Title: mdlB (Multidrug resistance-like ATP-binding protein MdlB) in Escherichia coli [P0AAG5]

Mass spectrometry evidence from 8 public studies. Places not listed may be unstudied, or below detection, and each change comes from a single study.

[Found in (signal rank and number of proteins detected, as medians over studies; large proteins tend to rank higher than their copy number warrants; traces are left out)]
- cultured cells  no. 1400 of 2400 (2 studies, 950 to 1800)

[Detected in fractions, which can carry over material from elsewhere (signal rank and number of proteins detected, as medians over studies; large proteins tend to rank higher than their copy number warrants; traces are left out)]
- cultured cells, 40S particles  no. 130 of 1000 (1 study)
- cultured cells, 50S ribosomal particles  no. 160 of 860 (1 study)
- cultured cells, insoluble fraction  no. 280 of 1900 (1 study)
- cultured cells, 30S ribosomal particles  no. 250 of 1000 (1 study)
- cultured cells, 20S particles  no. 320 of 1100 (1 study)
- cultured cells, membrane vesicles, gradient fraction 4  no. 480 of 2000 (1 study)
- cultured cells, membrane vesicles, gradient fraction 3  no. 450 of 1600 (1 study)
- cultured cells, membrane vesicles, gradient fraction 5  no. 550 of 2000 (1 study)
- cultured cells, protein aggregates  no. 660 of 2400 (1 study)

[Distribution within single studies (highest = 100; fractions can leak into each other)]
- fractions of cultured cells: membrane vesicles, gradient fraction 4 100, membrane vesicles, gradient fraction 3 89, membrane vesicles, gradient fraction 5 79, membrane vesicles, gradient fraction 2 63, down to membrane vesicles 28
- fractions of cultured cells: Tris/Triton X-100-soluble fraction 100

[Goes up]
- fur deletion vs wild type, anaerobic growth — Escherichia coli K-12 MG1655 cells grown in MOPS glucose minimal medium — 2.5-fold (n=3)
- nitroxoline-resistant mutant M1 vs wild type — Escherichia coli ATCC 25922 grown to early stationary phase in Mueller-Hinton broth — 1.9-fold (n=4)
- nitroxoline-resistant mutant M10 vs wild type — Escherichia coli ATCC 25922 grown to early stationary phase in Mueller-Hinton broth — 2-fold (n=4)

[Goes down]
- 20S particles vs 30S particles, both in rneΔMTS strain — 20S particles from sucrose gradients of Escherichia coli K-12 cells vs 30S ribosomal particles from sucrose gradients of Escherichia coli K-12 cells — 2.8-fold (n=3)

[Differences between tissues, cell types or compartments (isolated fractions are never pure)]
- Tris/Triton X-100-soluble fraction vs Tris-soluble fraction — Escherichia coli K-12 MG1655 cells grown in LB to early stationary phase — quantified only in Triton-soluble (n=3)